Bacteroides thetaiotaomicron BT_3866 – carbamoyl-phosphate synthase (glutamine-hydrolyzing) (EC 6.3.5.5) (Carbamoyl-phosphate synthetase ammonia chain)

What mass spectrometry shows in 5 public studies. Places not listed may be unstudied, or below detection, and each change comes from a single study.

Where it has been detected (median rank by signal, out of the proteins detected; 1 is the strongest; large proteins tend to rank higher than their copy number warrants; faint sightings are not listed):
cultured cells: no. 150 of 1900 (4 studies, 150 to 210)
cultured cells (Bacteroides thetaiotaomicron with Agathobacter rectalis): no. 290 of 2000 (1 study)

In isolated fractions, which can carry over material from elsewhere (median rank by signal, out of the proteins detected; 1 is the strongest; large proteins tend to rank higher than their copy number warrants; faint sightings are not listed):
cultured cells, membranes: no. 64 of 3200 (1 study)

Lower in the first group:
egg-white protein vs glucose as sole carbon source — Bacteroides thetaiotaomicron VPI-5482 cultures in minimal medium — 1.9x (n=3)
egg-white protein vs yeast protein as sole carbon source — Bacteroides thetaiotaomicron VPI-5482 cultures in minimal medium — 1.7x (n=4)
BT1221 (G6PDH) deletion vs wild type — whole cells of Bacteroides thetaiotaomicron VPI-5482 — 1.6x (n=6)
rokA (glucokinase) deletion vs wild type — whole cells of Bacteroides thetaiotaomicron VPI-5482 — 1.8x (n=5)